metG Methionine--tRNA ligase, Proteus mirabilis [B4ESY6]

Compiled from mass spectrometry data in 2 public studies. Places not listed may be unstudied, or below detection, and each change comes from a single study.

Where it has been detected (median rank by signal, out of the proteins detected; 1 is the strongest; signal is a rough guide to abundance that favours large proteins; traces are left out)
• biofilm (Proteus mirabilis with Escherichia coli) [no. 220 of 5300 (1 study)]
• biofilm (Proteus mirabilis with Escherichia coli with Enterococcus faecalis) [no. 240 of 5700 (1 study)]
• biofilm (Proteus mirabilis with Enterococcus faecalis) [no. 260 of 5000 (1 study)]
• cultured cells [no. 230 of 1700 (1 study)]